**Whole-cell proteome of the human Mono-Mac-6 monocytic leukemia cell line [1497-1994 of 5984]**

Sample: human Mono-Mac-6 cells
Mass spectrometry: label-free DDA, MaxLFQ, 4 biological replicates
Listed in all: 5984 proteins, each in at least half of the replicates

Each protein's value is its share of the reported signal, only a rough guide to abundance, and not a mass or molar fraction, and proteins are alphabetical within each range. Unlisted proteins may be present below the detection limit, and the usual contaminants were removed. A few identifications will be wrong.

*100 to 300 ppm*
gene	accession
AQR	O60306
BLMH	Q13867
CDC73	Q6P1J9
CHID1	Q9BWS9
COPS3	Q9UNS2
DARS2	Q6PI48
DRG1	Q9Y295
ECHDC1	Q9NTX5
ELP1	O95163
GAK	O14976
IDH3B	O43837
IK	Q13123
ITGB5	P18084
MLEC	Q14165
NDRG1	Q92597
NIT2	Q9NQR4
NKRF	O15226
PDCD10	Q9BUL8
PM20D2	Q8IYS1
PTPN1	P18031
RAB3D	O95716
RFC4	P35249
RPE	Q96AT9
SCPEP1	Q9HB40
TBCE	Q15813
TNFAIP8	O95379
WDR36	Q8NI36

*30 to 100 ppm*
gene	protein_id
AAK1	Q2M2I8
AASDHPPT	Q9NRN7
ABCB10	Q9NRK6
ABCD3	P28288
ABHD10	Q9NUJ1
ABHD14B	Q96IU4
ACAA1	P09110
ACBD3	Q9H3P7
ACO1	P21399
ACOX1	Q15067
ACTBL2	Q562R1
ACTR1A	P61163
ACY1	Q03154
ADAM10	O14672
ADD1	P35611
ADNP	Q9H2P0
AGK	Q53H12
AHCTF1	Q8WYP5
AK1	P00568
AKAP17A	Q02040
AKAP8	O43823
AKAP9	Q99996
ALCAM	Q13740
ANKHD1	Q8IWZ3
AP1G1	O43747
AP1M1	Q9BXS5
ARAP1	Q96P48
ARHGAP30	Q7Z6I6
ARHGEF7	Q14155
ARID2	Q68CP9
ARID3A	Q99856
ARL6IP5	O75915
ASCC3	Q8N3C0
ASF1B	Q9NVP2
ASPSCR1	Q9BZE9
ATAD1	Q8NBU5
ATAD2	Q6PL18
ATL2	Q8NHH9
ATOX1	O00244
ATP2B4	P23634
ATP5MK	Q96IX5
ATP5PF	P18859
ATP6V0D1	P61421
ATP6V1F	Q16864
AUP1	Q9Y679
AZU1	P20160
BAX	Q07812
BCAS2	O75934
BICD2	Q8TD16
BIRC6	Q9NR09
BOD1L1	Q8NFC6
BOP1	Q14137
BRCC3	P46736
BYSL	Q13895
CARHSP1	Q9Y2V2
CBFB	Q13951
CCDC12	Q8WUD4
CCDC22	O60826
CDC40	O60508
CENPF	P49454
CEP131	Q9UPN4
CERT1	Q9Y5P4
CHD1L	Q86WJ1
CHD2	O14647
CHTOP	Q9Y3Y2
CIAO1	O76071
CIRBP	Q14011
CISD2	Q8N5K1
CKB	P12277
CLIC4	Q9Y696
CLNS1A	P54105
CLPTM1	O96005
CLPX	O76031
CLTB	P09497
COASY	Q13057
COPS5	Q92905
COPZ1	P61923
CPD	O75976
CPNE1	Q99829
CPSF3	Q9UKF6
CPSF7	Q8N684
CPT2	P23786
CRIP1	P50238
CROCC	Q5TZA2
CRTAP	O75718
CRYBG1	Q9Y4K1
CRYZ	Q08257
CSNK2B	P67870
CSRP1	P21291
CSTF2T	Q9H0L4
CSTF3	Q12996
CTNNBL1	Q8WYA6
CTR9	Q6PD62
CTSS	P25774
CUL2	Q13617
CUTA	O60888
CYB5A	P00167
CYFIP1	Q7L576
CYP51A1	Q16850
DAP3	P51398
DCK	P27707
DDX27	Q96GQ7
DDX39A	O00148
DDX50	Q9BQ39
DEF6	Q9H4E7
DENR	O43583
DFFA	O00273
DHCR7	Q9UBM7
DHX16	O60231
DHX36	Q9H2U1
DICER1	Q9UPY3
DIDO1	Q9BTC0
DMXL2	Q8TDJ6
DNAAF5	Q86Y56
DNAJA3	Q96EY1
DNAJB6	O75190
DNAJC11	Q9NVH1
DNAJC13	O75165
DNAJC2	Q99543
DNPEP	Q9ULA0
DNPH1	O43598
DOK3	Q7L591
DPF2	Q92785
DPY30	Q9C005
E9PSI1	E9PSI1
EBP	Q15125
EEA1	Q15075
EEF1E1	O43324
EIF2B1	Q14232
EIF2B2	P49770
EIF2B3	Q9NR50
EIF4A2	Q14240
ELAC2	Q9BQ52
ENOPH1	Q9UHY7
EPB41	P11171
EPS15	P42566
EPS15L1	Q9UBC2
ETHE1	O95571
EXOC5	O00471
FADS2	O95864
FAF1	Q9UNN5
FAF2	Q96CS3
FAM98B	Q52LJ0
FANCI	Q9NVI1
FKBP15	Q5T1M5
FKBP8	Q14318
FSCN1	Q16658
FTL	P02792
GALNT7	Q86SF2
GATAD2A	Q86YP4
GCLM	P48507
GGCT	O75223
GLA	P06280
GM2A	P17900
GMEB2	Q9UKD1
GMIP	Q9P107
GNA13	Q14344
GNAS	P63092
GNB2	P62879
GNB4	Q9HAV0
GOLGA2	Q08379
GOLGA3	Q08378
GOLPH3	Q9H4A6
GOT1	P17174
GPX7	Q96SL4
GTF3A	Q92664
GTF3C1	Q12789
H1-10	Q92522
H2AX	P16104
HDAC2	Q92769
HEBP2	Q9Y5Z4
HERC2	O95714
HGH1	Q9BTY7
HGS	O14964
HMBS	P08397
HMOX2	P30519
HNRNPH2	P55795
HNRNPLL	Q8WVV9
HSDL2	Q6YN16
HTT	P42858
ILVBL	A1L0T0
INF2	Q27J81
INTS3	Q68E01
IRF2BP1	Q8IU81
IVD	P26440
JPT2	Q9H910
KDM3B	Q7LBC6
KIF2A	O00139
KIF4A	O95239
LAMTOR1	Q6IAA8
LGALS9	O00182
LIG1	P18858
LRCH4	O75427
LRRC8C	Q8TDW0
LSM4	Q9Y4Z0
LTN1	O94822
LYN	P07948
M6PR	P20645
MAGOHB/MAGOH	Q96A72
MAP1S	Q66K74
MAP2K1	Q02750
MAP7D1	Q3KQU3
MAPKAPK2	P49137
MARCKSL1	P49006
MEMO1	Q9Y316
MESD	Q14696
METAP2	P50579
MFSD10	Q14728
MGLL	Q99685
MGST3	O14880
MIA2	Q96PC5
MIA3	Q5JRA6
MIX23	Q4VC31
MOB1A	Q9H8S9
MORC3	Q14149
MRI1	Q9BV20
MRPL37	Q9BZE1
MRPL38	Q96DV4
MRPL46	Q9H2W6
MRPS5	P82675
MRPS7	Q9Y2R9
MRPS9	P82933
MT-CO2	P00403
MTHFD1L	Q6UB35
MTOR	P42345
MVP	Q14764
MYCBP	Q99417
NCKAP1L	P55160
NCLN	Q969V3
NCOR1	O75376
NCSTN	Q92542
NDUFA5	Q16718
NDUFA8	P51970
NDUFAB1	O14561
NDUFAF4	Q9P032
NDUFB11	Q9NX14
NDUFS1	P28331
NDUFS2	O75306
NDUFV3	P56181
NEDD8	F8VSA6
NEMF	O60524
NHP2	Q9NX24
NIFK	Q9BYG3
NOC2L	Q9Y3T9
NOC3L	Q8WTT2
NOC4L	Q9BVI4
NOSIP	Q9Y314
NUCB1	Q02818
NUDCD1	Q96RS6
NUFIP2	Q7Z417
NUP188	Q5SRE5
NUP43	Q8NFH3
NXF1	Q9UBU9
OAT	P04181
OSGEP	Q9NPF4
OXA1L	Q15070
OXCT1	P55809
PAF1	Q8N7H5
PAFAH1B1	P43034
PAIP1	Q9H074
PAPOLA	P51003
PAPSS1	O43252
PBRM1	Q86U86
PC	P11498
PCK2	Q16822
PDE12	Q6L8Q7
PDHX	O00330
PDLIM5	Q96HC4
PDXDC1	Q6P996
PES1	O00541
PEX14	O75381
PFKM	P08237
PFKP	Q01813
PGP	A6NDG6
PGRMC1	O00264
PHF5A	Q7RTV0
PHPT1	Q9NRX4
PIN4	Q9Y237
PITPNB	P48739
PITRM1	Q5JRX3
PKN1	Q16512
PLCB2	Q00722
PLOD1	Q02809
PML	P29590
PMVK	Q15126
POLD2	P49005
POLDIP3	Q9BY77
POLE3	Q9NRF9
POLR1A	O95602
POLR1C	O15160
POLR2H	P52434
POP1	Q99575
POR	P16435
PPAT	Q06203
PPIE	Q9UNP9
PPIL1	Q9Y3C6
PPM1A	P35813
PPP1R10	Q96QC0
PPP1R12A	O14974
PPP1R2/PPP1R2B	P41236
PPP1R8	Q12972
PPP2R2A	P63151
PPP2R5D	Q14738
PPP3R1	P63098
PPP4R2	Q9NY27
PPP6C	O00743
PRCP	P42785
PRKACB	P22694
PRKCA	P17252
PRKCB	P05771
PRPF3	O43395
PRPF31	Q8WWY3
PRPS2	P11908
PRRC2A	P48634
PRTN3	P24158
PSMB5	P28074
PSMB6	P28072
PSMD10	O75832
PSMD9	O00233
PSMG1	O95456
PTPN11	Q06124
PTPN7	P35236
PTRHD1	Q6GMV3
PUM1	Q14671
PUS1	Q9Y606
PWP2	Q15269
PYCR1	P32322
PYGB	P11216
QKI	Q96PU8
RAB11FIP1	Q6WKZ4
RAB35	Q15286
RAD21	O60216
RAE1	P78406
RANBP3	Q9H6Z4
RASA3	Q14644
RASGRP2	Q7LDG7
RB1	P06400
RBBP6	Q7Z6E9
RBM15	Q96T37
RBM22	Q9NW64
RDX	P35241
RECQL	P46063
RECQL5	O94762
REEP5	Q00765
REPS1	Q96D71
RFC1	P35251
RFC3	P40938
RFC5	P40937
RHEB	Q15382
RNASE2	P10153
RNASEH2A	O75792
RNASEH2B	Q5TBB1
RNASET2	O00584
RNF20	Q5VTR2
RNPS1	Q15287
ROCK2	O75116
RPA3	P35244
RPAP3	Q9H6T3
RPL37A	M0R2L6
RPL38	P63173
RPRD1B	Q9NQG5
RPS10	P46783
RRM2	P31350
RRS1	Q15050
RSU1	Q15404
S100A10	P60903
S100A12	P80511
SARS2	Q9NP81
SART3	Q15020
SASH3	O75995
SBDS	Q9Y3A5
SCAF4	O95104
SCAF8	Q9UPN6
SCYL1	Q96KG9
SDHB	P21912
SEC11A	P67812
SEC23A	Q15436
SEC62	Q99442
SEL1L	Q9UBV2
SEPTIN11	Q9NVA2
SERF2	P84101
SERPINB6	P35237
SETD3	Q86TU7
SETX	Q7Z333
SF3B6	Q9Y3B4
SFXN3	Q9BWM7
SH3GLB1	Q9Y371
SIN3A	Q96ST3
SIRPA	P78324
SKIC3	Q6PGP7
SKIC8	Q9GZS3
SLC1A4	P43007
SLC25A13	Q9UJS0
SMAP	O00193
SMARCE1	Q969G3
SMNDC1	O75940
SNAP23	O00161
SNX27	Q96L92
SNX6	Q9UNH7
SPCS3	P61009
SRI	P30626
STAU1	O95793
STK4	Q13043
STOM	P27105
STUB1	Q9UNE7
STX4	Q12846
STX7	O15400
SUN2	Q9UH99
TBC1D5	Q92609
TCEA1	P23193
TFG	Q92734
THUMPD1	Q9NXG2
THYN1	Q9P016
TLN2	Q9Y4G6
TLR2	O60603
TM9SF3	Q9HD45
TMCO1	Q9UM00
TMED2	Q15363
TMED9	Q9BVK6
TMEM109	Q9BVC6
TMX3	Q96JJ7
TOMM5	Q8N4H5
TOR1AIP2	Q8NFQ8
TP53	P04637
TPSAB1/TPSB2	Q15661
TRAPPC3	O43617
TRIP12	Q14669
TRIR	Q9BQ61
TRMT112	Q9UI30
TRRAP	Q9Y4A5
TSFM	P43897
TUBA1A	Q71U36
TUBGCP3	Q96CW5
TXNDC17	Q9BRA2
UAP1	Q16222
UBA5	Q9GZZ9
UBE3A	Q05086
UBL5	Q9BZL1
UBQLN4	Q9NRR5
UBR5	O95071
UBR7	Q8N806
UBXN4	Q92575
UFD1	Q92890
UFL1	O94874
URB1	O60287
UROD	P06132
USP10	Q14694
USP24	Q9UPU5
UTP20	O75691
VAPB	O95292
VPS25	Q9BRG1
VPS52	Q8N1B4
VTA1	Q9NP79
WAPL	Q7Z5K2
WAS	P42768
WBP11	Q9Y2W2
WDFY4	Q6ZS81
WDHD1	O75717
WDR3	Q9UNX4
WDR33	Q9C0J8
WDR77	Q9BQA1
WDR82	Q6UXN9
WNK1	Q9H4A3
YBX3	P16989
YKT6	O15498
YTHDF3	Q7Z739
ZC3H11A	O75152
ZNF326	Q5BKZ1
ZNRD2	O60232
ZPR1	O75312
ZW10	O43264